**Perchloric acid-soluble proteins of human MDA-MB-231 breast cancer cells (rows 1–272 of 545)**

Treating a cell lysate with 5% perchloric acid denatures and precipitates most folded proteins, while many intrinsically disordered proteins, which are highly charged and poorly hydrophobic, stay in solution. This fraction from MDA-MB-231 triple-negative breast cancer cells is therefore an enrichment for acid-stable, largely disordered proteins rather than a picture of the whole cell.

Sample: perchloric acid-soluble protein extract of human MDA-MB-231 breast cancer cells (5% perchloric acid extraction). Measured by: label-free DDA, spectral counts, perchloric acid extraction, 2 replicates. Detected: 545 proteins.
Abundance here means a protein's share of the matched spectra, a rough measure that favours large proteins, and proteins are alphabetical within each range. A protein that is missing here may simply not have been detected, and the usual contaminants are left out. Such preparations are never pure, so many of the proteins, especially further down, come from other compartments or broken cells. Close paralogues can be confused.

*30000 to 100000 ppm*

| gene name | description | usual location |
| --- | --- | --- |
| HMGB1 | High mobility group protein B1 | nucleus and chromosome |

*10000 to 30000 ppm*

| gene | description | usual location |
| --- | --- | --- |
| AHNAK | Neuroblast differentiation-associated protein AHNAK | nucleus |
| H1-2 | Histone H1.2 | nucleus and chromosome |
| HMGA1 | High mobility group protein HMG-I/HMG-Y | nucleus and chromosome |
| HMGB2 | High mobility group protein B2 | nucleus and chromosome |
| HMGB3 | High mobility group protein B3 | nucleus and chromosome |

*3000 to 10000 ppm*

| gene name | protein name | usual location |
| --- | --- | --- |
| ACTB | Actin, cytoplasmic 1 | cytoplasm and cytoskeleton |
| ACTN4 | Alpha-actinin-4 | nucleus and cytoplasm |
| ANXA2 | Annexin A2 | secreted and extracellular space |
| ANXA6 | Annexin A6 | cytoplasm and melanosome |
| ATP1A1 | Sodium/potassium-transporting ATPase subunit alpha-1 | cell membrane and basolateral cell membrane |
| BASP1 | Brain acid soluble protein 1 | cell membrane and cell projection |
| CD55 | Complement decay-accelerating factor | cell membrane and secreted |
| CD59 | CD59 glycoprotein | cell membrane and secreted |
| CD63 | CD63 antigen | cell membrane and lysosome |
| CDCP1 | CUB domain-containing protein 1 | cell membrane and secreted |
| CTSD | Cathepsin D | lysosome and melanosome |
| EDF1 | Endothelial differentiation-related factor 1 | cytoplasm and nucleus |
| EEF1A1 | Elongation factor 1-alpha 1 | cytoplasm and nucleus |
| ENO1 | Alpha-enolase | cytoplasm and cell membrane |
| ENSA | Alpha-endosulfine | cytoplasm |
| FAU | Ubiquitin-like FUBI-ribosomal protein eS30 fusion protein | cytoplasm and nucleus |
| FLNA | Filamin-A | cytoplasm and cell cortex |
| FLNB | Filamin-B | cytoplasm and cell cortex |
| FLOT1 | Flotillin-1 | cell membrane and endosome |
| FLOT2 | Flotillin-2 | cell membrane and membrane |
| GAPDH | Glyceraldehyde-3-phosphate dehydrogenase | cytoplasm and cytosol |
| GRN | Progranulin | secreted and lysosome |
| H1-0 | Histone H1.0 | nucleus and chromosome |
| H1-10 | Histone H1.10 | nucleus and chromosome |
| HMGA2 | High mobility group protein HMGI-C | nucleus |
| HMGN1 | Non-histone chromosomal protein HMG-14 | nucleus and cytoplasm |
| HMGN5 | High mobility group nucleosome-binding domain-containing protein 5 | nucleus |
| HSP90AA1 | Heat shock protein HSP 90-alpha | nucleus and cytoplasm |
| HSP90AB1 | Heat shock protein HSP 90-beta | cytoplasm and melanosome |
| HSPA1A | Heat shock 70 kDa protein 1A | cytoplasm and nucleus |
| HSPA8 | Heat shock cognate 71 kDa protein | cytoplasm and melanosome |
| ITGB1 | Integrin beta-1 | cell membrane and cell projection |
| JPT1 | Jupiter microtubule associated homolog 1 | nucleus and cytoplasm |
| JPT2 | Jupiter microtubule associated homolog 2 | cytoplasm and nucleus |
| LAMP1 | Lysosome-associated membrane glycoprotein 1 | lysosome and endosome membrane |
| MANF | Mesencephalic astrocyte-derived neurotrophic factor | secreted and endoplasmic reticulum |
| MAP4 | Microtubule-associated protein 4 | cytoplasm and cytoskeleton |
| MARCKS | Myristoylated alanine-rich C-kinase substrate | cell membrane and cytoplasm |
| MSN | Moesin | cell membrane and cytoplasm |
| MT2A | Metallothionein-2 |  |
| MYOF | Myoferlin | cell membrane and nucleus |
| NPC1 | NPC intracellular cholesterol transporter 1 | late endosome membrane and lysosome |
| NPC2 | NPC intracellular cholesterol transporter 2 | secreted and endoplasmic reticulum |
| NUCKS1 | Nuclear ubiquitous casein and cyclin-dependent kinase substrate 1 | nucleus and chromosome |
| PAGE5 | P antigen family member 5 |  |
| PCLAF | PCNA-associated factor | nucleus and cytoplasm |
| PCNP | PEST proteolytic signal-containing nuclear protein | nucleus |
| PDAP1 | 28 kDa heat- and acid-stable phosphoprotein |  |
| PDCD6IP | Programmed cell death 6-interacting protein | cytoplasm and cytosol |
| PGK1 | Phosphoglycerate kinase 1 | cytoplasm and cytosol |
| PKM | Pyruvate kinase PKM | cytoplasm and nucleus |
| PRDX1 | Peroxiredoxin-1 | cytoplasm and melanosome |
| PSAP | Prosaposin | lysosome and secreted |
| PTMA | Prothymosin alpha | nucleus |
| RAB7A | Ras-related protein Rab-7a | cytoplasmic vesicle and phagosome membrane |
| RPL23A | Large ribosomal subunit protein uL23 | cytoplasm and nucleus |
| RPS25 | Small ribosomal subunit protein eS25 | cytoplasm |
| RPS27A | Ubiquitin-ribosomal protein eS31 fusion protein | cytoplasm and nucleus |
| STMN1 | Stathmin | cytoplasm and cytoskeleton |
| TCOF1 | Treacle protein | nucleus and nucleolus |
| TMSB4X | Thymosin beta-4 | cytoplasm and cytoskeleton |
| TUBA1B | Tubulin alpha-1B chain | cytoplasm and cytoskeleton |
| TUBB | Tubulin beta chain | cytoplasm and cytoskeleton |
| TXN | Thioredoxin | nucleus and cytoplasm |
| VIM | Vimentin | cytoplasm and cytoskeleton |

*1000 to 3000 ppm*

| gene | protein name | usual location |
| --- | --- | --- |
| ACP2 | Lysosomal acid phosphatase | lysosome |
| AHCY | Adenosylhomocysteinase | cytoplasm and melanosome |
| ALCAM | CD166 antigen | cell membrane and cell projection |
| ALDOA | Fructose-bisphosphate aldolase A | cytoplasm and myofibril |
| ANXA1 | Annexin A1 | nucleus and cytoplasm |
| ANXA5 | Annexin A5 |  |
| ARF1 | ADP-ribosylation factor 1 | Golgi and synapse |
| ARL8B | ADP-ribosylation factor-like protein 8B | late endosome membrane and lysosome |
| ARPP19 | cAMP-regulated phosphoprotein 19 | cytoplasm |
| ATP1B1 | Sodium/potassium-transporting ATPase subunit beta-1 | cell membrane and apical cell membrane |
| ATP6V1A | V-type proton ATPase catalytic subunit A | cytoplasm and cytosol |
| BACC1 | BPTF-associated chromatin complex component 1 | nucleus |
| BSG | Basigin | melanosome and cell membrane |
| BST2 | Bone marrow stromal antigen 2 | Golgi and cell membrane |
| C11orf98 | Uncharacterized protein C11orf98 |  |
| C19orf53 | Leydig cell tumor 10 kDa protein homolog |  |
| C1QBP | Complement component 1 Q subcomponent-binding protein, mitochondrial | mitochondrion and nucleus |
| CALM1 | Calmodulin-1 | cytoplasm and cytoskeleton |
| CAP1 | Adenylyl cyclase-associated protein 1 | cell membrane |
| CAST | Calpastatin |  |
| CCN1 | CCN family member 1 | secreted |
| CCN2 | CCN family member 2 | secreted and extracellular space |
| CCT3 | T-complex protein 1 subunit gamma | cytoplasm |
| CD44 | CD44 antigen | cell membrane and cell projection |
| CD82 | CD82 antigen | cell membrane and cytoplasmic vesicle |
| CDV3 | Protein CDV3 homolog | cytoplasm |
| CFL1 | Cofilin-1 | nucleus and cytoplasm |
| CLCN7 | H(+)/Cl(-) exchange transporter 7 | lysosome |
| CLIC1 | Chloride intracellular channel protein 1 | nucleus and cytoplasm |
| CLTC | Clathrin heavy chain 1 | cytoplasmic vesicle membrane and membrane |
| CMC4 | Cx9C motif-containing protein 4 | mitochondrion |
| CNPY3 | Protein canopy homolog 3 | endoplasmic reticulum |
| COA4 | Cytochrome c oxidase assembly factor 4 homolog, mitochondrial | mitochondrion |
| COX17 | Cytochrome c oxidase copper chaperone | mitochondrion and cytoplasm |
| COX19 | Cytochrome c oxidase assembly protein COX19 | cytoplasm and cytosol |
| CRIPT | Cysteine-rich PDZ-binding protein | cytoplasm and synapse |
| CYCS | Cytochrome c | mitochondrion |
| DDX21 | Nucleolar RNA helicase 2 | nucleus and nucleolus |
| DKK1 | Dickkopf-related protein 1 | secreted |
| DNASE2 | Deoxyribonuclease-2-alpha | lysosome |
| EEF1D | Elongation factor 1-delta | nucleus |
| EEF1G | Elongation factor 1-gamma |  |
| EEF2 | Elongation factor 2 | cytoplasm and nucleus |
| EGFR | Epidermal growth factor receptor | cell membrane and endoplasmic reticulum |
| EIF4A1 | Eukaryotic initiation factor 4A-I | cytoplasm and perinuclear region |
| EIF4EBP1 | Eukaryotic translation initiation factor 4E-binding protein 1 | cytoplasm and nucleus |
| EPHA2 | Ephrin type-A receptor 2 | cell membrane and cell projection |
| EZR | Ezrin | apical cell membrane and cell projection |
| F3 | Tissue factor | membrane and secreted |
| FABP5 | Fatty acid-binding protein 5 | cytoplasm and nucleus |
| FAM107B | Protein FAM107B |  |
| FAM32A | Protein FAM32A | nucleus |
| FLYWCH2 | FLYWCH family member 2 |  |
| GDI2 | Rab GDP dissociation inhibitor beta | cytoplasm and membrane |
| GGCT | Gamma-glutamylcyclotransferase |  |
| GM2A | Ganglioside GM2 activator | lysosome |
| GNAI2 | Guanine nucleotide-binding protein G(i) subunit alpha-2 | cytoplasm and cytoskeleton |
| GNB1 | Guanine nucleotide-binding protein G(I)/G(S)/G(T) subunit beta-1 |  |
| GSTO1 | Glutathione S-transferase omega-1 | cytoplasm and cytosol |
| H1-4 | Histone H1.4 | nucleus and chromosome |
| H2AC18 | Histone H2A type 2-A | nucleus and chromosome |
| H2BC5 | Histone H2B type 1-D | nucleus and chromosome |
| H4C1 | Histone H4 | nucleus and chromosome |
| HMGN2 | Non-histone chromosomal protein HMG-17 | nucleus and cytoplasm |
| HNRNPA1 | Heterogeneous nuclear ribonucleoprotein A1 | nucleus and cytoplasm |
| HNRNPK | Heterogeneous nuclear ribonucleoprotein K | cytoplasm and nucleus |
| HP1BP3 | Heterochromatin protein 1-binding protein 3 | nucleus and chromosome |
| HSPA5 | Endoplasmic reticulum chaperone BiP | endoplasmic reticulum and melanosome |
| HSPE1 | 10 kDa heat shock protein, mitochondrial | mitochondrion |
| ICAM1 | Intercellular adhesion molecule 1 | membrane |
| IGFBP4 | Insulin-like growth factor-binding protein 4 | secreted |
| IGFBP7 | Insulin-like growth factor-binding protein 7 | secreted |
| IMUP | Immortalization up-regulated protein | nucleus |
| IST1 | IST1 homolog | cytoplasmic vesicle and cytoplasm |
| ITGA2 | Integrin alpha-2 | membrane |
| ITGA6 | Integrin alpha-6 | cell membrane |
| JAG1 | Protein jagged-1 | membrane and cell membrane |
| KGD4 | Alpha-ketoglutarate dehydrogenase component 4 | mitochondrion |
| KIAA1143 | Uncharacterized protein KIAA1143 |  |
| KRT19 | Keratin, type I cytoskeletal 19 |  |
| LAMP2 | Lysosome-associated membrane glycoprotein 2 | lysosome and endosome membrane |
| LDHA | L-lactate dehydrogenase A chain | cytoplasm |
| LDHB | L-lactate dehydrogenase B chain | cytoplasm and mitochondrion |
| LGALS1 | Galectin-1 | secreted and extracellular space |
| LMNA | Prelamin-A/C | nucleus and nucleoplasm |
| LRRFIP1 | Leucine-rich repeat flightless-interacting protein 1 | nucleus and cytoplasm |
| MAGED2 | Melanoma-associated antigen D2 |  |
| MARCKSL1 | MARCKS-related protein | cytoplasm and cytoskeleton |
| MAX | Protein max | nucleus and cell projection |
| MECP2 | Methyl-CpG-binding protein 2 | nucleus |
| MORF4L2 | Mortality factor 4-like protein 2 | nucleus |
| MYH9 | Myosin-9 | cytoplasm and cytoskeleton |
| MYL6 | Myosin light polypeptide 6 |  |
| NBDY | Negative regulator of P-body association | cytoplasm and p-body |
| NCL | Nucleolin | nucleus and nucleolus |
| NME2 | Nucleoside diphosphate kinase B | cytoplasm and cell projection |
| NOLC1 | Nucleolar and coiled-body phosphoprotein 1 | nucleus and nucleolus |
| NOP2 | 28S rRNA (cytosine(4447)-C(5))-methyltransferase | nucleus and nucleolus |
| NRGN | Neurogranin |  |
| NT5E | 5'-nucleotidase | cell membrane |
| OSTM1 | Osteopetrosis-associated transmembrane protein 1 | lysosome |
| PCBP1 | Poly(rC)-binding protein 1 | nucleus and cytoplasm |
| PDE1C | Dual specificity calcium/calmodulin-dependent 3',5'-cyclic nucleotide phosphodiesterase 1C | lysosome |
| PDLIM5 | PDZ and LIM domain protein 5 | postsynaptic density and presynapse |
| PDS5A | Sister chromatid cohesion protein PDS5 homolog A | nucleus |
| PEBP1 | Phosphatidylethanolamine-binding protein 1 | cytoplasm |
| PFN1 | Profilin-1 | cytoplasm and cytoskeleton |
| PGAM1 | Phosphoglycerate mutase 1 |  |
| PI4K2A | Phosphatidylinositol 4-kinase type 2-alpha | Golgi and membrane raft |
| PLAUR | Urokinase plasminogen activator surface receptor | cell membrane and cell projection |
| PLS3 | Plastin-3 | cytoplasm |
| PODXL | Podocalyxin | apical cell membrane and cell projection |
| POLR1G | DNA-directed RNA polymerase I subunit RPA34 | nucleus and nucleolus |
| POLR2M | DNA-directed RNA polymerase II subunit GRINL1A, isoforms 4/5 |  |
| PPIA | Peptidyl-prolyl cis-trans isomerase A | cytoplasm and secreted |
| PRDX2 | Peroxiredoxin-2 | cytoplasm |
| PRDX6 | Peroxiredoxin-6 | cytoplasm and lysosome |
| PRNP | Major prion protein | cell membrane and Golgi |
| PSMD2 | 26S proteasome non-ATPase regulatory subunit 2 |  |
| PTPRJ | Receptor-type tyrosine-protein phosphatase eta | cell membrane and cell projection |
| PYM1 | Partner of Y14 and mago | cytoplasm and nucleus |
| RAB11B | Ras-related protein Rab-11B | recycling endosome membrane and cytoplasmic vesicle |
| RAB14 | Ras-related protein Rab-14 | recycling endosome and early endosome membrane |
| RAB5C | Ras-related protein Rab-5C | cell membrane and early endosome membrane |
| RAC2 | Ras-related C3 botulinum toxin substrate 2 | cytoplasm |
| RAP1B | Ras-related protein Rap-1b | cell membrane and cytoplasm |
| RHOA | Transforming protein RhoA | cell membrane and cytoplasm |
| RPL24 | Large ribosomal subunit protein eL24 | cytoplasm |
| RPL29 | Large ribosomal subunit protein eL29 | cytoplasm |
| RPL35 | Large ribosomal subunit protein uL29 | cytoplasm |
| RPL36 | Large ribosomal subunit protein eL36 | cytoplasm and cytosol |
| RPL36AL | Ribosomal protein eL42-like | cytoplasm |
| RPL7A | Large ribosomal subunit protein eL8 | cytoplasm |
| RPS19 | Small ribosomal subunit protein eS19 | cytoplasm and nucleus |
| RRAGC | Ras-related GTP-binding protein C | cytoplasm and nucleus |
| RRBP1 | Ribosome-binding protein 1 | endoplasmic reticulum |
| SARNP | SAP domain-containing ribonucleoprotein | nucleus |
| SCARB2 | Lysosome membrane protein 2 | lysosome |
| SDCBP | Syntenin-1 | cell junction and focal adhesion |
| SERPINB6 | Serpin B6 | cytoplasm |
| SERPINE2 | Glia-derived nexin | secreted and extracellular space |
| SH3BGRL | Adapter SH3BGRL | cytoplasm and cytosol |
| SLC1A5 | Neutral amino acid transporter B(0) | cell membrane and melanosome |
| SLC2A1 | Solute carrier family 2, facilitated glucose transporter member 1 | cell membrane and melanosome |
| SLC3A2 | Amino acid transporter heavy chain SLC3A2 | apical cell membrane and cell membrane |
| SMAP | Small acidic protein |  |
| SPATA33 | Spermatogenesis-associated protein 33 | cytoplasm and cytosol |
| SPINT2 | Kunitz-type protease inhibitor 2 | cell membrane and cytoplasm |
| SRP14 | Signal recognition particle 14 kDa protein | cytoplasm |
| STX7 | Syntaxin-7 | early endosome membrane |
| SUB1 | Activated RNA polymerase II transcriptional coactivator p15 | nucleus |
| SUMO2 | Small ubiquitin-related modifier 2 | nucleus and pml body |
| SZRD1 | SUZ RNA-binding domain-containing |  |
| TAGLN2 | Transgelin-2 |  |
| TCEAL3 | Transcription elongation factor A protein-like 3 | nucleus |
| TFF2 | Trefoil factor 2 | secreted |
| TFRC | Transferrin receptor protein 1 | cell membrane and melanosome |
| TGOLN2 | Trans-Golgi network integral membrane protein 2 | cell membrane and Golgi |
| TKT | Transketolase |  |
| TLN1 | Talin-1 | cell projection and ruffle membrane |
| TMA7 | Translation machinery-associated protein 7 |  |
| TMEM106B | Transmembrane protein 106B | late endosome membrane and lysosome |
| TMEM192 | Transmembrane protein 192 | lysosome and late endosome |
| TMSB10 | Thymosin beta-10 | cytoplasm and cytoskeleton |
| TPI1 | Triosephosphate isomerase | cytoplasm |
| TPM4 | Tropomyosin alpha-4 chain | cytoplasm and cytoskeleton |
| TRIR | Telomerase RNA component interacting RNase |  |
| TSPAN6 | Tetraspanin-6 | membrane |
| VAMP7 | Vesicle-associated membrane protein 7 | cytoplasmic vesicle and secretory vesicle membrane |
| VCL | Vinculin | cell membrane and cell junction |
| VCP | Transitional endoplasmic reticulum ATPase | cytoplasm and cytosol |
| WDR1 | WD repeat-containing protein 1 | cytoplasm and cytoskeleton |
| YWHAB | 14-3-3 protein beta/alpha | cytoplasm and melanosome |
| YWHAE | 14-3-3 protein epsilon | nucleus and cytoplasm |
| YWHAQ | 14-3-3 protein theta | cytoplasm |
| YWHAZ | 14-3-3 protein zeta/delta | cytoplasm and melanosome |
| ZNF706 | Zinc finger protein 706 | cytoplasm and nucleus |

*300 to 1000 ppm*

| symbol | name | usual location |
| --- | --- | --- |
| APEX1 | DNA repair nuclease/redox regulator APEX1 | nucleus and nucleolus |
| APP | Amyloid-beta precursor protein | cell membrane and membrane |
| CMC1 | COX assembly mitochondrial protein homolog | mitochondrion |
| CTSC | Dipeptidyl peptidase 1 | lysosome |
| DEK | Protein DEK | nucleus |
| HBEGF | Proheparin-binding EGF-like growth factor | secreted and extracellular space |
| HDGF | Hepatoma-derived growth factor | nucleus and cytoplasm |
| HNRNPU | Heterogeneous nuclear ribonucleoprotein U | nucleus and chromosome |
| KRT8 | Keratin, type II cytoskeletal 8 | cytoplasm and nucleus |
| LAMTOR1 | Ragulator complex protein LAMTOR1 | lysosome and late endosome membrane |
| MDH1 | Malate dehydrogenase, cytoplasmic | cytoplasm and cytosol |
| NAP1L1 | Nucleosome assembly protein 1-like 1 | nucleus and melanosome |
| NPM1 | Nucleophosmin | nucleus and nucleolus |
| OGFR | Opioid growth factor receptor | cytoplasm and nucleus |
| PVR | Poliovirus receptor | cell membrane and secreted |
| RAN | GTP-binding nuclear protein Ran | nucleus and cytoplasm |
| S100A11 | Protein S100-A11 | cytoplasm and nucleus |
| SERF2 | Small EDRK-rich factor 2 |  |
| SLC16A3 | Monocarboxylate transporter 4 | cell membrane and basolateral cell membrane |
| STK11IP | Serine/threonine-protein kinase 11-interacting protein | cytoplasm |
| TMPO | Lamina-associated polypeptide 2, isoform alpha | nucleus and chromosome |
| TPBG | Trophoblast glycoprotein | cell membrane |
| TRIP12 | E3 ubiquitin-protein ligase TRIP12 | nucleus and nucleoplasm |
| ZC3H18 | Zinc finger CCCH domain-containing protein 18 | nucleus |

High mobility group proteins (HMGB1-3, HMGA1, HMGA2, HMGN1, HMGN5) and linker histones H1 rank at the top, alongside other classic acid- and heat-stable disordered proteins such as prothymosin alpha, alpha-endosulfine, thymosin beta-4, BASP1, MARCKS and the 28 kDa heat- and acid-stable phosphoprotein. Some abundant structured and membrane proteins (actin, tubulin, the sodium/potassium ATPase, flotillins, LAMP1) are still detected, so the enrichment is partial.